**Trypanosoma cruzi Tc00.1047053508811.30 – Uncharacterized protein**

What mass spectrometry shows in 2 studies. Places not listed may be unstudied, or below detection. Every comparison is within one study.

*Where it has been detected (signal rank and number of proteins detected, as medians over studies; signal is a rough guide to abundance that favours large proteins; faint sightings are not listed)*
* amastigotes — no. 550 of 4700 (1 study)
* epimastigotes — no. 2400 of 7500 (1 study)

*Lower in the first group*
* Trypanosoma cruzi Sylvio X10 metacyclic trypomastigotes purified from culture vs Trypanosoma cruzi Sylvio X10 epimastigotes from axenic culture; metacyclic trypomastigotes vs epimastigotes: 3.2x (n=4)
* Trypanosoma cruzi Sylvio X10 amastigotes purified from infected H9-C2 cardiomyocyte cultures vs Trypanosoma cruzi Sylvio X10 epimastigotes from axenic culture; amastigotes vs epimastigotes: 4.1x (n=4)
* Trypanosoma cruzi Sylvio X10 cell culture-derived trypomastigotes from infected H9-C2 cardiomyocyte cultures vs Trypanosoma cruzi Sylvio X10 epimastigotes from axenic culture; cell-derived trypomastigotes vs epimastigotes: 6x (n=4)